RPL23 (Large ribosomal subunit protein uL14) in Equus caballus

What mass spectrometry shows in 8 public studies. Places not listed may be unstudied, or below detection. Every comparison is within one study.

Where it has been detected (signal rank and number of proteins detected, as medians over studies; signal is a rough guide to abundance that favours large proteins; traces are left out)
- articular cartilage; no. 340 of 3000 (1 study)
- dental pulp; no. 310 of 880 (1 study)
- endometrium; no. 570 of 2000 (1 study)
- superficial digital flexor tendon; no. 860 of 4600 (1 study)
- yolk sac fluid; no. 400 of 660 (1 study)
- common digital extensor tendon; no. 970 of 3800 (1 study)
- deep digital flexor tendon; no. 1100 of 3900 (1 study)
- myofibroblasts; no. 1300 of 3200 (1 study)
- left ventricle; no. 1800 of 3600 (2 studies, 1400 to 2200)
- right atrium; no. 2300 of 3900 (2 studies, 1700 to 2900)
- left atrium; no. 2400 of 3800 (2 studies, 1700 to 3100)
- right ventricle; no. 2900 of 4600 (1 study)